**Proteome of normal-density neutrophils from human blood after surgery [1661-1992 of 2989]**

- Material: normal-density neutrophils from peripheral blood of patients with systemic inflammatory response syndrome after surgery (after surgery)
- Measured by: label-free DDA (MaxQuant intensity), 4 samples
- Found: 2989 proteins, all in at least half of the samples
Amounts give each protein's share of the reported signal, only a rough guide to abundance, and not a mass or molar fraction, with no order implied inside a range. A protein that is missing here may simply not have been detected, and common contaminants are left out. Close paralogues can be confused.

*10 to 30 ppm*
ABCD3; ABR; ACADS; ACBD3; ACP3; ACTR1B; AGTPBP1; AHSA1; AIFM1.
AIMP1; AIMP2; AKAP13; ALPL; ANTXR2; AP1G2; AP3M1; AQR; ARHGEF18.
ARID3A; ARSB; ATL2; ATP6AP1; ATP6V1D; ATP6V1F; BAG6; BAZ1B; BDH1.
BICD2; BLOC1S1; BRD4; BRK1; BTF3L4; C11orf68; CAMKK2; CASP8; CBR1.
CBX5; CCAR2; CCDC197; CD14; CD200R1; CD46; CD58; CD82; CDK5.
CEBPB; CEBPE; CHCHD2/CHCHD2P9; CHCHD3; CHID1; CHMP1A; CHORDC1; CKAP5; CLEC16A.
CLTB; CNOT1; CNP; COASY; COMMD2; COPS3; COPS5; CORO1B; COX5B.
CPSF7; CRELD2; CTPS1; CXorf38; CYB5R4; CYCS; DDX39A; DDX46; DGKZ.
DLST; DNAJC5; DNAJC7; DNAJC8; DPP9; DRG1; EBP; ECH1; ECHDC1.
EDEM1; EHD4; EIF1AX/EIF1AY; EIF2B1; EIF3G; EIF3H; EMB; EMC1; ESYT2.
ETFDH; EXOC1; EXOC2; EXOC5; EXOC7; FARSA; FBXO6; FCGRT; FGD4.
FGL2; FHIP2A; FLI1; FLNB; FPGT; GALE; GALT; GAS7; GBP2.
GCLC; GDAP2; GGA3; GGPS1; GLRX3; GMDS; GMPS; GOLGA2; GPSM3.
GSK3A; HACD4; HDGFL2; HIDE1; HM13; HMOX2; HOOK3; HS1BP3; HSBP1.
IAH1; IGSF6; IKBKB; IKBKG; INTS3; ITM2B; JAML; JUP; KIF13A.
KPNA3; KPNA4; KPNA6/KPNA5; LAIR1; LEPROT; LILRB3; LPCAT1; LRCH4; LRPPRC.
LRRC25; LRRC47; LUC7L3; LXN; LYST; MANBA; MAP4; MAST3; MAT2B.
MAVS; MBNL1; MCM4; MEGF9; MEMO1; MESD; METAP1; MICU2; MINDY1.
MPI; MRI1; MUC16; MX2; MYCBP2; NAE1; NAPG; NAT1; NDUFA10.
NMNAT1; NOMO2/NOMO3/NOMO1; NPLOC4; NUDT3; NUP107; NUP210; NUP62; NUP98; NXF1.
OGA; OPA1; PAFAH1B3; PARP4; PCNP; PCYT1A; PDCD4; PDHA1; PDK3.
PDPK1/PDPK2P; PDS5A; PEPD; PEX11B; PFAS; PFDN2; PFDN4; PFDN5; PHKG2.
PIGS; PIK3AP1; PIK3CB; PIN1; PIP4P1; PITHD1; PITPNA; PLCL2; PNKP.
POLR2A; POLR2B; PPIH; PPIL1; PPP1CC; PPP1R3D; PPP1R9B; PPP2R1B; PPP5C.
PRKAG1; PRMT1; PRPF3; PRPF6; PSAT1; PSMB6; PSMD10; PSME3; PTBP3.
PTPN7; PTRHD1; PUF60; RAB13; RAB19; RAB1A; RAB5A; RAB9A; RABL6.
RAC3; RAD21; RANBP3; RAP1GAP2; RBM12; RBM22; RBP7; RCC1; RECQL.
RHEB; RIC8A; RIPK1; RNASEL; RNF20; RNF213; RPL11; RPL23; RPL27.
RPL38; RPL8; RPS20; RPS24; RPS27/RPS27L; RRAGA/RRAGB; RTCA; RTF2; RTRAF.
SAMSN1; SART1; SEC24B; SEC61A1; SELENOF; SEMA4A; SEPHS1; SEPTIN2; SERBP1.
SF3B4; SFXN1; SH3GLB2; SLC27A2; SNF8; SNRPG/SNRPGP15; SNU13; SPG21; SRP54.
SRPK2; SRPRA; SRRM1; SRSF10/SRSF12; SRSF11; SRSF5; SSRP1; STOML2; SUPT16H.
TANK; TBC1D13; TBC1D2B; TBC1D5; TBK1; TCEA1; TCERG1; TLR2; TM9SF3.
TMT1A; TMX3; TOMM70; TP53I3; TRA2A; TRABD; TRIP12; TRIR; TRRAP.
TSC22D4; TUBG1/TUBG2; TXNIP; UBE2D1/UBE2D4; UBQLN2; UBTF; UCHL5; UFL1; UQCRB.
UQCRH; USP24; VAC14; VPS18; VPS25; VPS36; VPS41; VPS8; WASH3P/WASH2P/WASHC1.
WASHC2A; WDFY4; WNK1; XRN2; YKT6; ZFP91; ZNF207; ZZEF1.